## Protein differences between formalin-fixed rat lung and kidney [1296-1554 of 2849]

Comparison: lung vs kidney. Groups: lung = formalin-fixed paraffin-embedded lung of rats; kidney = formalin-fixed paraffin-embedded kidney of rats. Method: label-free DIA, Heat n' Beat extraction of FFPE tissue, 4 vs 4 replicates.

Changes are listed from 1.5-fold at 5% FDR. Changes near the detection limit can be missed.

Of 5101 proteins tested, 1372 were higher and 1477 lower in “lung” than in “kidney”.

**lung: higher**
Ncf1 (Neutrophil cytosolic factor 1): 3×, 4/4 agree; Cdc37l1 (Hsp90 co-chaperone Cdc37-like 1): 3×, 2/2 agree; Pdlim1 (PDZ and LIM domain protein 1): 3×, 4/4 agree; C1qb (Complement C1q subcomponent subunit B): 3×, 4/4 agree; Tln1 (Talin 1): 3×, 4/4 agree; Prcp: 3×, 3/3 agree; Camk1 (Calcium/calmodulin-dependent protein kinase type 1): 3×, 4/4 agree; Smarcd1 (SWI/SNF related, matrix associated, actin dependent regulator of chromatin, subfamily d, member 1): 3×, 4/4 agree; Homer3 (Homer protein homolog 3): 2.9×, 4/4 agree; Fbp2 (Fructose-1,6-bisphosphatase isozyme 2): 2.9×, 4/4 agree.
Jup (Junction plakoglobin): 2.9×, 4/4 agree; Pag1 (Phosphoprotein associated with glycosphingolipid-enriched microdomains 1): 2.9×, 4/4 agree; Pcdh1 (Protocadherin 1): 2.9×, 4/4 agree; Fam114a1 (Family with sequence similarity 114, member A1): 2.9×, 4/4 agree; Myl9 (Myosin light chain 9): 2.9×, 4/4 agree; Akap13 (A-kinase anchor protein 13): 2.9×, 4/4 agree; ENSRNOG00000066380 (Ig-like domain-containing protein): 2.9×, 4/4 agree; Qki (KH domain-containing RNA-binding protein QKI): 2.9×, 4/4 agree; Ube2o ((E3-independent) E2 ubiquitin-conjugating enzyme): 2.9×, 4/4 agree; Gyg1 (Glycogenin-1): 2.9×, 4/4 agree.
Hmgb2l2 (High mobility group protein B2): 2.9×, 4/4 agree; Hp (Haptoglobin): 2.9×, 4/4 agree; Hbe1l-ps1: 2.9×, 4/4 agree; Fryl (FRY like transcription coactivator): 2.9×, 4/4 agree; Lims2 (LIM and senescent cell antigen-like-containing domain protein): 2.9×, 4/4 agree; Alcam (CD166 antigen): 2.9×, 4/4 agree; C9 (Complement component C9): 2.9×, 4/4 agree; F9 (Coagulation factor IX): 2.9×, 4/4 agree; Rcn3 (Reticulocalbin-3): 2.8×, 4/4 agree; Tes (Testin): 2.8×, 4/4 agree.
Lmcd1 (LIM and cysteine-rich domains protein 1): 2.8×, 4/4 agree; Samd9l (Sterile alpha motif domain containing 9 like): 2.8×, 4/4 agree; Fbn1 (Fibrillin-1): 2.8×, 4/4 agree; Col6a3 (Collagen alpha-3(VI) chain): 2.8×, 4/4 agree; Pecam1 (Platelet endothelial cell adhesion molecule): 2.8×, 4/4 agree; Aox1 (Aldehyde oxidase 1): 2.8×, 4/4 agree; Limd2 (LIM domain-containing protein 2): 2.8×, 4/4 agree; Itga2 (Integrin alpha-2): 2.8×, 4/4 agree; Lgals1 (Galectin-1): 2.8×, 4/4 agree; Arhgef1 (Rho guanine nucleotide exchange factor 1): 2.8×, 4/4 agree.
Ripor1 (Rho family-interacting cell polarization regulator 1): 2.8×, 4/4 agree; Cybc1 (Cytochrome b-245 chaperone 1): 2.8×, 4/4 agree; Jak1: 2.8×, 4/4 agree; Col4a6 (Collagen type IV alpha 6 chain): 2.8×, 4/4 agree; Synpo2: 2.8×, 4/4 agree; Cggbp1 (CGG triplet repeat binding protein 1): 2.8×, 4/4 agree; AC139642.2 (Uncharacterized protein): 2.8×, 4/4 agree; Arhgef2 (Rho guanine nucleotide exchange factor 2): 2.8×, 4/4 agree; AABR07061001.1 (Ig-like domain-containing protein): 2.7×, 4/4 agree; Fbxw5 (F-box/WD repeat-containing protein 5): 2.7×, 4/4 agree.
Epn2 (Epsin 2): 2.7×, 4/4 agree; Itga3 (Integrin alpha-3): 2.7×, 4/4 agree; Ctnna2 (Catenin alpha-2): 2.7×, 2/2 agree; Gbp7 (Guanylate binding protein 7): 2.7×, 4/4 agree; Inpp5k (Inositol polyphosphate-5-phosphatase K): 2.7×, 4/4 agree; Fkbp1a (Peptidyl-prolyl cis-trans isomerase FKBP1A): 2.7×, 4/4 agree; Ccdc50 (Coiled-coil domain-containing protein 50): 2.7×, 4/4 agree; Tpm1 (Tropomyosin 1): 2.7×, 4/4 agree; Sh3bp4 (SH3 domain-binding protein 4): 2.7×, 4/4 agree; Serpinh1: 2.7×, 4/4 agree.
Ccdc141 (Coiled-coil domain-containing protein 141): 2.7×, 4/4 agree; Pls3 (Plastin-3): 2.7×, 4/4 agree; Impdh2 (Inosine-5'-monophosphate dehydrogenase 2): 2.7×, 4/4 agree; Anxa5 (Annexin A5): 2.7×, 4/4 agree; Rai14 (Ankycorbin): 2.7×, 4/4 agree; Samhd1 (Deoxynucleoside triphosphate triphosphohydrolase SAMHD1): 2.7×, 4/4 agree; Ipo13 (Importin-13): 2.7×, 3/3 agree; Rab11fip1 (Rab11 family-interacting protein 1): 2.7×, 4/4 agree; Klc1 (Kinesin light chain 1): 2.7×, 4/4 agree; Arrb1 (Beta-arrestin-1): 2.7×, 4/4 agree.
Dtna (Dystrobrevin): 2.7×, 4/4 agree; Stxbp1 (Syntaxin-binding protein 1): 2.7×, 4/4 agree; Rap2a: 2.7×, 4/4 agree; Dsp (Desmoplakin): 2.7×, 4/4 agree; Med30 (Mediator of RNA polymerase II transcription subunit 30): 2.7×, 4/4 agree; Camk2g (Calcium/calmodulin-dependent protein kinase type II subunit gamma): 2.7×, 4/4 agree; Col2a1 (Collagen alpha-1(II) chain): 2.7×, 4/4 agree; Adgrl2 (Adhesion G protein-coupled receptor L2): 2.6×, 4/4 agree; Fermt2 (FERM domain containing kindlin 2): 2.6×, 4/4 agree; Fscn1 (Fascin): 2.6×, 4/4 agree.
Trim5 (Tripartite motif-containing 5): 2.6×, 4/4 agree; Apob: 2.6×, 4/4 agree; Ptprc (Receptor-type tyrosine-protein phosphatase C): 2.6×, 4/4 agree; Agfg1 (Arf-GAP domain and FG repeat-containing protein 1): 2.6×, 4/4 agree; Nfyb (Nuclear transcription factor Y subunit beta): 2.6×, 4/4 agree; Apoe (Apolipoprotein E): 2.6×, 4/4 agree; Plvap (Plasmalemma vesicle-associated protein): 2.6×, 4/4 agree; Serpinb6a: 2.6×, 4/4 agree; Lrrfip1 (LRR binding FLII interacting protein 1): 2.6×, 4/4 agree; Hpcal1 (Hippocalcin-like protein 1): 2.6×, 4/4 agree.
Psmb10 (Proteasome subunit beta type-10): 2.6×, 4/4 agree; Nme7 (Nucleoside diphosphate kinase homolog 7): 2.6×, 4/4 agree; Isg15 (Ubiquitin-like protein ISG15): 2.6×, 4/4 agree; Map4 (Microtubule-associated protein): 2.6×, 4/4 agree; Ergic1 (Endoplasmic reticulum-Golgi intermediate compartment protein): 2.6×, 4/4 agree; Sowahc (Sosondowah ankyrin repeat domain family member C): 2.6×, 4/4 agree; Fbln1 (Fibulin-1): 2.6×, 4/4 agree; Iqgap1: 2.6×, 4/4 agree; Ascc1 (Activating signal cointegrator 1 complex subunit 1): 2.6×, 3/3 agree; Septin10 (Septin-10): 2.6×, 4/4 agree.
Bmpr2 (receptor protein serine/threonine kinase): 2.6×, 4/4 agree; Anxa1 (Annexin A1): 2.6×, 4/4 agree; Spart (Spartin): 2.6×, 4/4 agree; Alox12 (Polyunsaturated fatty acid lipoxygenase ALOX12): 2.6×, 4/4 agree; Ints4 (Integrator complex subunit 4): 2.5×, 4/4 agree; Plcg2 (1-phosphatidylinositol 4,5-bisphosphate phosphodiesterase gamma-2): 2.5×, 4/4 agree; Samd4b (Sterile alpha motif domain containing 4B): 2.5×, 4/4 agree; Fn1 (Fibronectin): 2.5×, 4/4 agree; Ctps1 (CTP synthase): 2.5×, 4/4 agree; Pea15 (Astrocytic phosphoprotein PEA-15): 2.5×, 4/4 agree.
Gbp2 (Guanylate-binding protein 2): 2.5×, 4/4 agree; Myo5c (Myosin VC): 2.5×, 4/4 agree; Vtn (Aa1018): 2.5×, 4/4 agree; Pgm2 (Phosphoglucomutase 2): 2.5×, 4/4 agree; Akt1 (non-specific serine/threonine protein kinase): 2.5×, 4/4 agree; Atp2b4 (Plasma membrane calcium-transporting ATPase 4): 2.5×, 4/4 agree; Ybx3 (Y-box-binding protein 3): 2.5×, 4/4 agree; Myh9: 2.5×, 4/4 agree; Fen1 (Flap endonuclease 1): 2.5×, 4/4 agree; Ehbp1l1 (EH domain binding protein 1-like 1): 2.5×, 4/4 agree.
Dync1li2 (Cytoplasmic dynein 1 light intermediate chain 2): 2.5×, 4/4 agree; Clec3b: 2.5×, 4/4 agree; Sipa1 (Signal-induced proliferation-associated protein 1): 2.5×, 4/4 agree; Tbc1d2b: 2.5×, 4/4 agree; Eif4b: 2.5×, 4/4 agree; Myo1c (Unconventional myosin-Ic): 2.5×, 4/4 agree; Pip4k2b (Phosphatidylinositol 5-phosphate 4-kinase type-2 beta): 2.5×, 4/4 agree; Tns1 (Tensin 1): 2.5×, 4/4 agree; H1-9 (Histone H1.9): 2.5×, 4/4 agree.

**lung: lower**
Pm20d2 (Xaa-Arg dipeptidase): 4.7×, 4/4 agree; Fhl2 (Four and a half LIM domains protein 2): 4.7×, 4/4 agree; Isoc2 (Isochorismatase domain-containing protein 2): 4.7×, 2/2 agree; Synj2bp (Synaptojanin-2-binding protein): 4.7×, 4/4 agree; Chchd3 (Coiled-coil-helix-coiled-coil-helix domain containing 3): 4.7×, 4/4 agree; Slc25a4 (ADP/ATP translocase 1): 4.7×, 4/4 agree; Atpaf2 (ATP synthase mitochondrial F1 complex assembly factor 2): 4.7×, 4/4 agree; Cpt1a (Carnitine O-palmitoyltransferase 1, liver isoform): 4.7×, 4/4 agree; Isoc2a (Isochorismatase domain containing 2A): 4.6×, 4/4 agree; Map7 (Microtubule-associated protein 7): 4.6×, 4/4 agree.
Lama1: 4.6×, 2/2 agree; Mthfd1 (C-1-tetrahydrofolate synthase, cytoplasmic): 4.6×, 4/4 agree; Gnpda1 (Glucosamine-6-phosphate isomerase): 4.6×, 4/4 agree; Gstk1 (Glutathione S-transferase kappa 1): 4.6×, 4/4 agree; Idh3B (Isocitrate dehydrogenase [NAD] subunit beta, mitochondrial): 4.6×, 4/4 agree; Ntn1 (Netrin-1): 4.6×, 2/2 agree; Fat1 (FAT atypical cadherin 1): 4.6×, 3/3 agree; Apmap (Adipocyte plasma membrane-associated protein): 4.6×, 4/4 agree; Baat (Bile acid-CoA:amino acid N-acyltransferase): 4.6×, 3/3 agree; Gamt (Guanidinoacetate N-methyltransferase): 4.6×, 2/2 agree.
Rab11fip5 (Rab11 family-interacting protein 5): 4.6×, 4/4 agree; Bhmt (Betaine--homocysteine S-methyltransferase 1): 4.6×, 2/2 agree; Acad11 (Acyl-CoA dehydrogenase family member 11): 4.6×, 4/4 agree; Dpp7 (Dipeptidyl peptidase 2): 4.6×, 4/4 agree; Immt (MICOS complex subunit MIC60): 4.5×, 4/4 agree; Tmem160: 4.5×, 2/2 agree; ENSRNOG00000069655: 4.5×, 4/4 agree; Sod2 (Superoxide dismutase [Mn], mitochondrial): 4.5×, 4/4 agree; Mrpl41 (Large ribosomal subunit protein mL41): 4.5×, 4/4 agree; Sars2 (Serine--tRNA ligase, mitochondrial): 4.5×, 4/4 agree.
Blvra (Biliverdin reductase A): 4.5×, 4/4 agree; Mrpl12 (Large ribosomal subunit protein bL12m): 4.5×, 4/4 agree; Slc25a20 (Mitochondrial carnitine/acylcarnitine carrier protein): 4.5×, 4/4 agree; Ggact (Gamma-glutamylaminecyclotransferase): 4.5×, 4/4 agree; Atp5if1 (ATPase inhibitor, mitochondrial): 4.4×, 4/4 agree; Uap1l1 (UDP-N-acetylhexosamine pyrophosphorylase-like protein 1): 4.4×, 4/4 agree; Mif (Macrophage migration inhibitory factor): 4.4×, 4/4 agree; Mrpl15 (Large ribosomal subunit protein uL15m): 4.4×, 4/4 agree; Arl6ip1 (ADP-ribosylation factor like GTPase 6 interacting protein 1): 4.4×, 4/4 agree; Shmt1 (Serine hydroxymethyltransferase): 4.4×, 4/4 agree.
Hsdl2 (Hydroxysteroid dehydrogenase-like protein 2): 4.4×, 4/4 agree; ENSRNOG00000068816 (Large ribosomal subunit protein mL50): 4.4×, 4/4 agree; Pmpcb (Mitochondrial-processing peptidase subunit beta): 4.4×, 4/4 agree; Hibadh (3-hydroxyisobutyrate dehydrogenase, mitochondrial): 4.4×, 4/4 agree; Echdc3 (Enoyl-CoA hydratase domain-containing protein 3, mitochondrial): 4.4×, 2/2 agree; Ivd (Isovaleryl-CoA dehydrogenase, mitochondrial): 4.4×, 4/4 agree; Gls2 (Glutaminase liver isoform, mitochondrial): 4.3×, 4/4 agree; Echdc2 (Enoyl CoA hydratase domain containing 2): 4.3×, 4/4 agree; Hexb (Beta-hexosaminidase subunit beta): 4.3×, 4/4 agree; Uqcrb (Cytochrome b-c1 complex subunit 7): 4.3×, 4/4 agree.
Glb1 (Beta-galactosidase): 4.3×, 4/4 agree; Misp3 (MISP family member 3): 4.3×, 4/4 agree; Mrpl9 (Large ribosomal subunit protein bL9m): 4.3×, 4/4 agree; Mrpl38 (Large ribosomal subunit protein mL38): 4.3×, 4/4 agree; Mrpl48 (Mitochondrial ribosomal protein L48): 4.3×, 4/4 agree; Timm13 (Mitochondrial import inner membrane translocase subunit Tim13): 4.3×, 4/4 agree; Paox (Polyamine oxidase): 4.2×, 4/4 agree; Mrps35 (Mitochondrial ribosomal protein S35): 4.2×, 4/4 agree; Atp5mg (ATP synthase F(0) complex subunit g, mitochondrial): 4.2×, 4/4 agree; Mipep (Mitochondrial intermediate peptidase): 4.2×, 3/3 agree.
LOC134480898 (Glyceraldehyde-3-phosphate dehydrogenase): 4.2×, 4/4 agree; Atp6v0d1 (V-type proton ATPase subunit): 4.2×, 4/4 agree; Slirp (SRA stem-loop-interacting RNA-binding protein, mitochondrial): 4.2×, 4/4 agree; Cox7a2l (Cytochrome c oxidase subunit 7A2-like, mitochondrial): 4.2×, 4/4 agree; Mrpl58 (Large ribosomal subunit protein mL62): 4.2×, 4/4 agree; Ank3: 4.2×, 4/4 agree; AABR07025010.1 (glyceraldehyde-3-phosphate dehydrogenase (phosphorylating)): 4.2×, 4/4 agree; Kbtbd11 (Kelch repeat and BTB domain containing 11): 4.2×, 2/2 agree; Mrps23 (Small ribosomal subunit protein mS23): 4.2×, 4/4 agree; Mrpl3 (Large ribosomal subunit protein uL3m): 4.2×, 3/3 agree.
Dglucy (D-glutamate cyclase): 4.2×, 4/4 agree; Isca2 (Iron-sulfur cluster assembly 2): 4.2×, 4/4 agree; Fam136a (Protein FAM136A): 4.2×, 4/4 agree; Amdhd2 (N-acetylglucosamine-6-phosphate deacetylase): 4.2×, 4/4 agree; Aqp1 (Aquaporin-1): 4.1×, 4/4 agree; Iqgap2 (IQ motif containing GTPase activating protein 2): 4.1×, 4/4 agree; Nudt19 (Acyl-coenzyme A diphosphatase NUDT19): 4.1×, 4/4 agree; Mrpl23 (Large ribosomal subunit protein uL23m): 4.1×, 4/4 agree; Mrps31 (Small ribosomal subunit protein mS31): 4.1×, 4/4 agree; Sh3bgrl2 (SH3 domain-binding glutamic acid-rich-like protein): 4.1×, 4/4 agree.
Isoc1 (Isochorismatase domain-containing protein 1): 4.1×, 4/4 agree; Eci2 (Enoyl-CoA delta isomerase 2): 4.1×, 4/4 agree; Fuca1 (Tissue alpha-L-fucosidase): 4.1×, 4/4 agree; Ckmt2 (Creatine kinase S-type, mitochondrial): 4.1×, 4/4 agree; Phykpl (5-phosphohydroxy-L-lysine phospho-lyase): 4.1×, 3/3 agree; Kyat3 (Kynurenine--oxoglutarate transaminase 3): 4.1×, 4/4 agree; Oxsm (3-oxoacyl-[acyl-carrier-protein] synthase, mitochondrial): 4×, 4/4 agree; Clpx (ATP-dependent clpX-like chaperone, mitochondrial): 4×, 4/4 agree; Mpc2 (Mitochondrial pyruvate carrier 2): 4×, 2/2 agree; Pnkd (PNKD metallo-beta-lactamase domain containing): 4×, 4/4 agree.
Nav2 (Neuron navigator 2): 4×, 2/2 agree; Gsr (Glutathione reductase): 4×, 4/4 agree; Mrpl39 (Large ribosomal subunit protein mL39): 4×, 4/4 agree; Mrpl2 (Large ribosomal subunit protein uL2m): 4×, 4/4 agree; Slc12a4 (Solute carrier family 12 member 4): 4×, 3/3 agree; Ndufv3 (NADH:ubiquinone oxidoreductase subunit V3): 4×, 4/4 agree; Dnaja3 (DnaJ homolog subfamily A member 3, mitochondrial): 3.9×, 4/4 agree; Dalrd3 (DALR anticodon-binding domain-containing protein 3): 3.9×, 2/2 agree; Pnpo (Pyridoxine-5'-phosphate oxidase): 3.9×, 4/4 agree; Ppic (Peptidyl-prolyl cis-trans isomerase): 3.9×, 4/4 agree.
Lonp1 (Lon protease homolog, mitochondrial): 3.9×, 4/4 agree; Pmpca (Mitochondrial-processing peptidase subunit alpha): 3.9×, 4/4 agree; Gstt1 (Glutathione S-transferase theta-1): 3.9×, 4/4 agree; Lmtk2 (non-specific serine/threonine protein kinase): 3.9×, 4/4 agree; Cdh2 (Cadherin-2): 3.9×, 3/3 agree; Letm1 (Mitochondrial proton/calcium exchanger protein): 3.9×, 4/4 agree; Vwa8 (von Willebrand factor A domain-containing protein 8): 3.9×, 4/4 agree; Xpnpep1 (X-prolyl aminopeptidase 1): 3.9×, 4/4 agree; Scin (Scinderin): 3.9×, 4/4 agree; Poldip2 (Polymerase delta-interacting protein 2): 3.9×, 4/4 agree.
Dhfr (Dihydrofolate reductase): 3.9×, 4/4 agree; Sgpp1 (Sphingosine-1-phosphate phosphatase 1): 3.9×, 4/4 agree; Me1 (Malic enzyme): 3.8×, 4/4 agree; Cyp2d26 (Cytochrome P450 2D26): 3.8×, 4/4 agree; Tomm40 (Translocase of outer mitochondrial membrane 40): 3.8×, 4/4 agree; Mrpl40 (Large ribosomal subunit protein mL40): 3.8×, 4/4 agree; Sat2 (Spermidine/spermine N1-acetyltransferase family member 2): 3.8×, 4/4 agree; Gapdhl6 (glyceraldehyde-3-phosphate dehydrogenase (phosphorylating)): 3.8×, 4/4 agree; Comtd1 (Catechol-O-methyltransferase domain containing 1): 3.8×, 4/4 agree; Ndufaf4 (NADH dehydrogenase [ubiquinone] 1 alpha subcomplex assembly factor 4): 3.7×, 4/4 agree.
Ppox (Amine oxidase): 3.7×, 3/3 agree; Atp6v1c1 (V-type proton ATPase subunit C 1): 3.7×, 4/4 agree; Iscu (Iron-sulfur cluster assembly enzyme ISCU): 3.7×, 4/4 agree; Phb2 (Prohibitin-2): 3.7×, 4/4 agree; Clpb (ClpB family mitochondrial disaggregase): 3.7×, 4/4 agree; Sdc4 (Syndecan-4): 3.7×, 4/4 agree; Selenoo: 3.7×, 4/4 agree; Atp11a (Phospholipid-transporting ATPase): 3.7×, 4/4 agree; Mat2a (S-adenosylmethionine synthase): 3.7×, 4/4 agree; Gns (N-acetylglucosamine-6-sulfatase): 3.6×, 4/4 agree.